## Rhodotorula toruloides RHTO_00203 (Allergen) [M7X6U4]

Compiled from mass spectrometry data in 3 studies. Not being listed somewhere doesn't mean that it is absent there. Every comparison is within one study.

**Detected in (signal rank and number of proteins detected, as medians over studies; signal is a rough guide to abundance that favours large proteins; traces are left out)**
cultured cells  #1300 of 3100 (1 study)

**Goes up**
Rhodotorula toruloides CBS 14 cells grown in batch bioreactor cultures under nitrogen limitation | xylose vs glucose as sole carbon source | 3.1× (n=3)
Rhodotorula toruloides cells grown on xylose in batch bioreactors | 120 h stationary phase vs 48 h exponential phase | 5.2× (n=3)
Rhodotorula toruloides cells grown on xylose in batch bioreactors | 168 h late stationary phase vs 48 h exponential phase | 5.2× (n=3)
Rhodotorula toruloides cells grown on xylose in batch bioreactors | adapted strain with 20 mmol/L H2O2 (171 h) vs parental strain without H2O2 (168 h), both in late stationary phase | 5.7× (n=3)
Rhodotorula toruloides CCT 7815 cells grown in batch bioreactors in chemically defined mineral medium | nitrogen-limited phase vs exponential phase, on xylose | 21× (n=2)